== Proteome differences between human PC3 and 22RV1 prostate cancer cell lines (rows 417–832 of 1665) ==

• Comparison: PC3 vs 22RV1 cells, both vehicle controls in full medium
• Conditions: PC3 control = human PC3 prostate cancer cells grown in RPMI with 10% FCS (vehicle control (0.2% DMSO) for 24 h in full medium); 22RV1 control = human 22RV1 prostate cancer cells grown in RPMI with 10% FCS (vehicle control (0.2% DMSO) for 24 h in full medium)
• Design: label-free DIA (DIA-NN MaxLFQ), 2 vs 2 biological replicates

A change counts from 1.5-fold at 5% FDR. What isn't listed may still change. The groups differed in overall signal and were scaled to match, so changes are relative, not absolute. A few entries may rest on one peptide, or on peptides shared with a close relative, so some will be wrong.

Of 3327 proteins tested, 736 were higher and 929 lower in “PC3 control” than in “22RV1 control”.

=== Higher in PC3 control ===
• KTN1 | 3.7×, 2/2 agree
• PRKAR1A | 3.7×, 2/2 agree
• RPL18A | 3.7×, 2/2 agree
• SAR1A | 3.7×, 2/2 agree
• HK2 | 3.7×, 2/2 agree
• P4HB | 3.7×, 2/2 agree
• MTHFD1 | 3.7×, 2/2 agree
• GSPT2 | 3.7×, 2/2 agree
• RPS6KA3 | 3.7×, 2/2 agree
• FLII | 3.7×, 2/2 agree
• MBOAT7 | 3.7×, 2/2 agree
• WDR1 | 3.6×, 2/2 agree
• NPEPPS | 3.6×, 2/2 agree
• TMX2 | 3.6×, 2/2 agree
• PREB | 3.6×, 2/2 agree
• DPP3 | 3.6×, 2/2 agree
• EIF5 | 3.6×, 2/2 agree
• IQGAP1 | 3.6×, 2/2 agree
• BID | 3.6×, 2/2 agree
• RPS6KB1 | 3.6×, 2/2 agree
• PGM3 | 3.6×, 2/2 agree
• EIF4A3 | 3.6×, 2/2 agree
• PPFIBP1 | 3.5×, 2/2 agree
• IMPA1 | 3.5×, 2/2 agree
• CAP1 | 3.5×, 2/2 agree
• NEBL | 3.5×, 2/2 agree
• TBC1D5 | 3.5×, 2/2 agree
• PSMD2 | 3.5×, 2/2 agree
• DDB1 | 3.5×, 2/2 agree
• SMCHD1 | 3.5×, 2/2 agree
• FKBP8 | 3.5×, 2/2 agree
• SRP72 | 3.5×, 2/2 agree
• PUF60 | 3.5×, 2/2 agree
• DCTN5 | 3.5×, 2/2 agree
• MAP2K3 | 3.5×, 2/2 agree
• CPNE3 | 3.4×, 2/2 agree
• PDE12 | 3.4×, 2/2 agree
• VCPIP1 | 3.4×, 2/2 agree
• NMT1 | 3.4×, 2/2 agree
• GET3 | 3.4×, 2/2 agree
• EIF4G2 | 3.4×, 2/2 agree
• HM13 | 3.4×, 2/2 agree
• NAT10 | 3.4×, 2/2 agree
• EEF1G | 3.4×, 2/2 agree
• ANXA7 | 3.4×, 2/2 agree
• PSMD12 | 3.4×, 2/2 agree
• ITGB6 | 3.4×, 2/2 agree
• HDLBP | 3.4×, 2/2 agree
• CD99 | 3.4×, 2/2 agree
• PDLIM1 | 3.4×, 2/2 agree
• SMS | 3.3×, 2/2 agree
• GNAS | 3.3×, 2/2 agree
• PSMG2 | 3.3×, 2/2 agree
• DARS1 | 3.3×, 2/2 agree
• NUP205 | 3.3×, 2/2 agree
• PPM1A | 3.3×, 2/2 agree
• CIAO1 | 3.3×, 2/2 agree
• CHORDC1 | 3.3×, 2/2 agree
• ATP1A1 | 3.3×, 2/2 agree
• SND1 | 3.3×, 2/2 agree
• DDX1 | 3.3×, 2/2 agree
• TRMT5 | 3.3×, 2/2 agree
• HSPH1 | 3.3×, 2/2 agree
• DKC1 | 3.3×, 2/2 agree
• RPL22 | 3.3×, 2/2 agree
• CDC37 | 3.3×, 2/2 agree
• CLTC | 3.3×, 2/2 agree
• LRPPRC | 3.3×, 2/2 agree
• RANBP2 | 3.3×, 2/2 agree
• ANXA5 | 3.3×, 2/2 agree
• RPS9 | 3.2×, 2/2 agree
• WDR12 | 3.2×, 2/2 agree
• RPS6 | 3.2×, 2/2 agree
• ARF4 | 3.2×, 2/2 agree
• PDCD6IP | 3.2×, 2/2 agree
• DSG3 | 3.2×, 2/2 agree
• NRDC | 3.2×, 2/2 agree
• CMTR1 | 3.2×, 2/2 agree
• JUNB | 3.2×, 2/2 agree
• TOMM34 | 3.2×, 2/2 agree
• DYNC1LI1 | 3.2×, 2/2 agree
• LMNA | 3.2×, 2/2 agree
• ACOT7 | 3.2×, 2/2 agree
• PRPF19 | 3.1×, 2/2 agree
• CSE1L | 3.1×, 2/2 agree
• GGA3 | 3.1×, 2/2 agree
• SBDS | 3.1×, 2/2 agree
• AFG3L2 | 3.1×, 2/2 agree
• SORD | 3.1×, 2/2 agree
• RHEB | 3.1×, 2/2 agree
• VAT1 | 3.1×, 2/2 agree
• APOL2 | 3.1×, 2/2 agree
• MTCH1 | 3.1×, 2/2 agree
• COPS6 | 3.1×, 2/2 agree
• LARS1 | 3.1×, 2/2 agree
• RAB3D | 3.1×, 2/2 agree
• RPS6KA1 | 3×, 2/2 agree
• BRIX1 | 3×, 2/2 agree
• CAB39 | 3×, 2/2 agree
• MECP2 | 3×, 2/2 agree
• KIF5B | 3×, 2/2 agree
• ARPC2 | 3×, 2/2 agree
• RPS4X | 3×, 2/2 agree
• COPB1 | 3×, 2/2 agree
• COPB2 | 3×, 2/2 agree
• NUP88 | 3×, 2/2 agree
• ATL2 | 3×, 2/2 agree
• PBXIP1 | 3×, 2/2 agree
• GMPS | 3×, 2/2 agree
• NUMB | 3×, 2/2 agree
• UBR4 | 3×, 2/2 agree
• SRP54 | 3×, 2/2 agree
• TIMM44 | 3×, 2/2 agree
• AHCY | 3×, 2/2 agree
• ECHDC1 | 3×, 2/2 agree
• RCC2 | 3×, 2/2 agree
• PRKRA | 3×, 2/2 agree
• NSUN2 | 2.9×, 2/2 agree
• RAP2B | 2.9×, 2/2 agree
• PRNP | 2.9×, 2/2 agree
• RPS23 | 2.9×, 2/2 agree
• ACBD3 | 2.9×, 2/2 agree
• ACSL3 | 2.9×, 2/2 agree
• EIF2B1 | 2.9×, 2/2 agree
• PPP5C | 2.9×, 2/2 agree
• GPX8 | 2.9×, 2/2 agree
• FAF2 | 2.9×, 2/2 agree
• PTRH2 | 2.9×, 2/2 agree
• MAP2K2 | 2.9×, 2/2 agree
• TLN1 | 2.9×, 2/2 agree
• SERPINH1 | 2.9×, 2/2 agree
• WDHD1 | 2.9×, 2/2 agree
• BAG2 | 2.9×, 2/2 agree
• PRMT5 | 2.9×, 2/2 agree
• RPL14 | 2.9×, 2/2 agree
• COPG1 | 2.9×, 2/2 agree
• PTCD3 | 2.9×, 2/2 agree
• PNO1 | 2.9×, 2/2 agree
• HPCAL1 | 2.8×, 2/2 agree
• SEC23B | 2.8×, 2/2 agree
• HSP90AB4P | 2.8×, 2/2 agree
• ADGRE5 | 2.8×, 2/2 agree
• MVB12A | 2.8×, 2/2 agree
• NOB1 | 2.8×, 2/2 agree
• PPP2R5D | 2.8×, 2/2 agree
• KIF2A | 2.8×, 2/2 agree
• PSMB6 | 2.8×, 2/2 agree
• PSMB5 | 2.8×, 2/2 agree
• ACTR3 | 2.8×, 2/2 agree
• ADH5 | 2.8×, 2/2 agree
• DNM2 | 2.8×, 2/2 agree
• UHRF1 | 2.8×, 2/2 agree
• SEPTIN2 | 2.8×, 2/2 agree
• GLRX3 | 2.8×, 2/2 agree
• YKT6 | 2.8×, 2/2 agree
• CSK | 2.8×, 2/2 agree
• DDOST | 2.8×, 2/2 agree
• OSBP | 2.8×, 2/2 agree
• PRMT3 | 2.8×, 2/2 agree
• ABCE1 | 2.7×, 2/2 agree
• MAPK14 | 2.7×, 2/2 agree
• STAM2 | 2.7×, 2/2 agree
• SF3B3 | 2.7×, 2/2 agree
• SUCLA2 | 2.7×, 2/2 agree
• GLS | 2.7×, 2/2 agree
• PSMD14 | 2.7×, 2/2 agree
• SSB | 2.7×, 2/2 agree
• RNH1 | 2.7×, 2/2 agree
• RAB1A | 2.7×, 2/2 agree
• NDRG1 | 2.7×, 2/2 agree
• EIF4G1 | 2.7×, 2/2 agree
• HNRNPA3 | 2.7×, 2/2 agree
• MRI1 | 2.7×, 2/2 agree
• PSMC5 | 2.7×, 2/2 agree
• NFIC | 2.7×, 2/2 agree
• HNRNPUL2 | 2.7×, 2/2 agree
• SAMM50 | 2.7×, 2/2 agree
• DSTN | 2.7×, 2/2 agree
• PSMD1 | 2.7×, 2/2 agree
• TIMMDC1 | 2.7×, 2/2 agree
• NCL | 2.7×, 2/2 agree
• CSDE1 | 2.7×, 2/2 agree
• GCN1 | 2.6×, 2/2 agree
• NUP155 | 2.6×, 2/2 agree
• OTUB1 | 2.6×, 2/2 agree
• RACK1 | 2.6×, 2/2 agree
• LONP1 | 2.6×, 2/2 agree
• EFTUD2 | 2.6×, 2/2 agree
• RRBP1 | 2.6×, 2/2 agree
• TKT | 2.6×, 2/2 agree
• FNDC3A | 2.6×, 2/2 agree
• RPL6 | 2.6×, 2/2 agree
• EIF4A1 | 2.6×, 2/2 agree
• AUP1 | 2.6×, 2/2 agree
• SMAP2 | 2.6×, 2/2 agree
• PPP1CC | 2.6×, 2/2 agree
• PABPC4 | 2.6×, 2/2 agree
• EPHX1 | 2.6×, 2/2 agree
• QARS1 | 2.6×, 2/2 agree
• SMTN | 2.6×, 2/2 agree
• TWF1 | 2.6×, 2/2 agree
• NSDHL | 2.6×, 2/2 agree
• GMPPB | 2.5×, 2/2 agree
• GPHN | 2.5×, 2/2 agree
• PRMT1 | 2.5×, 2/2 agree
• RPL8 | 2.5×, 2/2 agree
• ACOX1 | 2.5×, 2/2 agree
• UFD1 | 2.5×, 2/2 agree

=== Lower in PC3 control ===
• DUT | 4.4×, 2/2 agree
• CHCHD2P9/CHCHD2 | 4.3×, 2/2 agree
• SNF8 | 4.3×, 2/2 agree
• ORMDL2 | 4.3×, 2/2 agree
• SCO2 | 4.3×, 2/2 agree
• IDH1 | 4.3×, 2/2 agree
• TMEM160 | 4.2×, 2/2 agree
• L1RE1 | 4.2×, 2/2 agree
• CIMAP1A | 4.2×, 2/2 agree
• C6orf47 | 4.2×, 2/2 agree
• NDUFB11 | 4.2×, 2/2 agree
• IGFBP2 | 4.2×, 2/2 agree
• LSM4 | 4.2×, 2/2 agree
• F11R | 4.2×, 2/2 agree
• STMN1 | 4.2×, 2/2 agree
• BLMH | 4.1×, 2/2 agree
• MDP1 | 4.1×, 2/2 agree
• MTFR2 | 4.1×, 2/2 agree
• DCTPP1 | 4.1×, 2/2 agree
• EIF1B/EIF1 | 4.1×, 2/2 agree
• P4HTM | 4×, 2/2 agree
• H1-2 | 4×, 2/2 agree
• MPDZ | 4×, 2/2 agree
• MRPL41 | 4×, 2/2 agree
• STMN2 | 4×, 2/2 agree
• CCDC167 | 4×, 2/2 agree
• NUDT9 | 4×, 2/2 agree
• SDHB | 4×, 2/2 agree
• COX5B | 4×, 2/2 agree
• UBAP2 | 4×, 2/2 agree
• NECTIN1 | 3.9×, 2/2 agree
• HMOX1 | 3.9×, 2/2 agree
• COMT | 3.9×, 2/2 agree
• TAF9 | 3.9×, 2/2 agree
• COQ9 | 3.9×, 2/2 agree
• DAZAP1 | 3.9×, 2/2 agree
• NHSL1 | 3.9×, 2/2 agree
• NAXE | 3.9×, 2/2 agree
• PFDN6 | 3.9×, 2/2 agree
• BORCS6 | 3.9×, 2/2 agree
• IAH1 | 3.9×, 2/2 agree
• C5orf24 | 3.8×, 2/2 agree
• ITGB5 | 3.8×, 2/2 agree
• CISD2 | 3.8×, 2/2 agree
• COX17 | 3.8×, 2/2 agree
• GGA1 | 3.8×, 2/2 agree
• TMUB1 | 3.8×, 2/2 agree
• TGOLN2 | 3.8×, 2/2 agree
• NPC2 | 3.7×, 2/2 agree
• FXR2 | 3.7×, 2/2 agree
• ERH | 3.7×, 2/2 agree
• SFN | 3.7×, 2/2 agree
• STARD3NL | 3.7×, 2/2 agree
• PPIL2 | 3.7×, 2/2 agree
• HEXB | 3.7×, 2/2 agree
• CRYAA | 3.7×, 2/2 agree
• TMPO | 3.7×, 2/2 agree
• M6PR | 3.7×, 2/2 agree
• UBQLN1 | 3.7×, 2/2 agree
• COX7C | 3.7×, 2/2 agree
• NFYB | 3.6×, 2/2 agree
• POMK | 3.6×, 2/2 agree
• HSPB1 | 3.6×, 2/2 agree
• EPS8L1 | 3.6×, 2/2 agree
• CENPH | 3.6×, 2/2 agree
• PVR | 3.6×, 2/2 agree
• ARID2 | 3.6×, 2/2 agree
• DNAJC19 | 3.6×, 2/2 agree
• IRF2BP1 | 3.6×, 2/2 agree
• MPDU1 | 3.6×, 2/2 agree
• UFC1 | 3.6×, 2/2 agree
• LUM | 3.6×, 2/2 agree
• ERP44 | 3.5×, 2/2 agree
• ATP5F1E/ATP5F1EP2 | 3.5×, 2/2 agree
• NDUFB8 | 3.5×, 2/2 agree
• RNF126 | 3.5×, 2/2 agree
• IDI1 | 3.5×, 2/2 agree
• MYL11 | 3.5×, 2/2 agree
• ATP5PD | 3.5×, 2/2 agree
• UBAP2L | 3.5×, 2/2 agree
• SDSL | 3.4×, 2/2 agree
• LAMP1 | 3.4×, 2/2 agree
• LAMTOR1 | 3.4×, 2/2 agree
• TEX264 | 3.4×, 2/2 agree
• DBI | 3.4×, 2/2 agree
• WIPF2 | 3.4×, 2/2 agree
• GOT1 | 3.4×, 2/2 agree
• CCDC117 | 3.4×, 2/2 agree
• TAF15 | 3.4×, 2/2 agree
• CD46 | 3.4×, 2/2 agree
• SCML2 | 3.4×, 2/2 agree
• ENDOG | 3.4×, 2/2 agree
• C11orf54 | 3.4×, 2/2 agree
• ATP5PO | 3.4×, 2/2 agree
• NDUFB10 | 3.4×, 2/2 agree
• VRK3 | 3.4×, 2/2 agree
• ASAH1 | 3.3×, 2/2 agree
• BCOR | 3.3×, 2/2 agree
• PET100 | 3.3×, 2/2 agree
• UNC80 | 3.3×, 2/2 agree
• H2AC21 | 3.3×, 2/2 agree
• CRADD | 3.3×, 2/2 agree
• MYCBP | 3.3×, 2/2 agree
• MRPS18B | 3.3×, 2/2 agree
• RANBP1 | 3.3×, 2/2 agree
• PIR | 3.3×, 2/2 agree
• NAPA | 3.2×, 2/2 agree
• MRRF | 3.2×, 2/2 agree
• GLA | 3.2×, 2/2 agree
• NUDT16 | 3.2×, 2/2 agree
• CD2AP | 3.2×, 2/2 agree
• COMMD3 | 3.2×, 2/2 agree
• FLYWCH2 | 3.2×, 2/2 agree
• EDF1 | 3.2×, 2/2 agree
• PPIC | 3.2×, 2/2 agree
• PDCD5 | 3.2×, 2/2 agree
• AK2 | 3.2×, 2/2 agree
• BRD9 | 3.2×, 2/2 agree
• KIF22 | 3.2×, 2/2 agree
• TMEM35B | 3.2×, 2/2 agree
• YRDC | 3.2×, 2/2 agree
• KGD4 | 3.2×, 2/2 agree
• SPR | 3.2×, 2/2 agree
• GINS4 | 3.2×, 2/2 agree
• FAM3C | 3.2×, 2/2 agree
• GGH | 3.1×, 2/2 agree
• GGPS1 | 3.1×, 2/2 agree
• ARL2BP | 3.1×, 2/2 agree
• ATF1 | 3.1×, 2/2 agree
• NAXD | 3.1×, 2/2 agree
• PKP2 | 3.1×, 2/2 agree
• NDUFV2 | 3.1×, 2/2 agree
• REEP5 | 3.1×, 2/2 agree
• GIT1 | 3.1×, 2/2 agree
• SCD | 3.1×, 2/2 agree
• PTRH1 | 3.1×, 2/2 agree
• SCO1 | 3.1×, 2/2 agree
• VPS37A | 3.1×, 2/2 agree
• HJURP | 3.1×, 2/2 agree
• MEPCE | 3.1×, 2/2 agree
• SCARB1 | 3×, 2/2 agree
• KDM5C | 3×, 2/2 agree
• MCMBP | 3×, 2/2 agree
• TKFC | 3×, 2/2 agree
• VPS25 | 3×, 2/2 agree
• PMM2 | 3×, 2/2 agree
• DAD1 | 3×, 2/2 agree
• PAWR | 3×, 2/2 agree
• OSTF1 | 3×, 2/2 agree
• ATP6V1G1 | 3×, 2/2 agree
• SNRPD2 | 3×, 2/2 agree
• MAOA | 3×, 2/2 agree
• JPT2 | 3×, 2/2 agree
• TERF2IP | 3×, 2/2 agree
• MTFP1 | 3×, 2/2 agree
• MARCKS | 2.9×, 2/2 agree
• CD2BP2 | 2.9×, 2/2 agree
• MIF | 2.9×, 2/2 agree
• HDHD2 | 2.9×, 2/2 agree
• NDUFS4 | 2.9×, 2/2 agree
• USF2 | 2.9×, 2/2 agree
• SEC16A | 2.9×, 2/2 agree
• PCLAF | 2.9×, 2/2 agree
• TTC5 | 2.9×, 2/2 agree
• UBE2R2 | 2.9×, 2/2 agree
• NAGA | 2.9×, 2/2 agree
• TCF12 | 2.9×, 2/2 agree
• SUOX | 2.9×, 2/2 agree
• CALM1/CALM2/CALM3 | 2.9×, 2/2 agree
• SMC5 | 2.9×, 2/2 agree
• HIBADH | 2.9×, 2/2 agree
• NT5C | 2.9×, 2/2 agree
• HMG20B | 2.9×, 2/2 agree
• TACC3 | 2.9×, 2/2 agree
• BAX | 2.9×, 2/2 agree
• UBE2J1 | 2.9×, 2/2 agree
• SSBP4 | 2.9×, 2/2 agree
• PAG1 | 2.9×, 2/2 agree
• PPIA | 2.9×, 2/2 agree
• GSTT1 | 2.9×, 2/2 agree
• CNPY2 | 2.9×, 2/2 agree
• IRF2BP2 | 2.9×, 2/2 agree
• S100A11 | 2.8×, 2/2 agree
• PTS | 2.8×, 2/2 agree
• KLC2 | 2.8×, 2/2 agree
• STUB1 | 2.8×, 2/2 agree
• CHCHD4 | 2.8×, 2/2 agree
• RALGAPB | 2.8×, 2/2 agree
• GLO1 | 2.8×, 2/2 agree
• ALDH3A2 | 2.8×, 2/2 agree
• CENPU | 2.8×, 2/2 agree
• VAMP2 | 2.8×, 2/2 agree
• NDUFA12 | 2.8×, 2/2 agree
• BOD1L1 | 2.8×, 2/2 agree
• DNMBP | 2.8×, 2/2 agree
• NUP42 | 2.8×, 2/2 agree
• APOO | 2.8×, 2/2 agree
• NDUFB3 | 2.8×, 2/2 agree
• ERGIC1 | 2.8×, 2/2 agree
• PPA2 | 2.8×, 2/2 agree
• CEBPZOS | 2.8×, 2/2 agree
• STOML2 | 2.8×, 2/2 agree
• MRPL13 | 2.8×, 2/2 agree
• CKAP2 | 2.8×, 2/2 agree
• ERP29 | 2.8×, 2/2 agree
• PPT1 | 2.8×, 2/2 agree
• CIAPIN1 | 2.8×, 2/2 agree
• NTHL1 | 2.8×, 2/2 agree